Danio rerio zgc:63569 (solute carrier family 44 (choline transporter), member 2)

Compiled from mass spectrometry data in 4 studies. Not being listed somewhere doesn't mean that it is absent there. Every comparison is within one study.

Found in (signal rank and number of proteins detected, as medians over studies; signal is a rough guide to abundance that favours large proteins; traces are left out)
gastrointestinal tract [#280 of 1700 (1 study)]
larval trunk [#2000 of 5700 (1 study)]
larva [#3000 of 6000 (1 study)]
atrium [#2900 of 5300 (1 study)]
ventricle [#3200 of 5000 (1 study)]